TGGT1_247440 (Transmembrane protein) in Toxoplasma gondii

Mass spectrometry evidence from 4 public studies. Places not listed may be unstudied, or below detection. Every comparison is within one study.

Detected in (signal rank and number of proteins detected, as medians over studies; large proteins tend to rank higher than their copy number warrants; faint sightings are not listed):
tachyzoites [rank 1500 of 4800 (2 studies, 1300 to 1600)]
cultured cells [rank 1100 of 2600 (1 study)]

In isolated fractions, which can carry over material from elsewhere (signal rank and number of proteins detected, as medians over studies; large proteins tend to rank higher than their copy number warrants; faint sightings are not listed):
tachyzoites, vesicle-depleted supernatant [rank 130 of 510 (1 study)]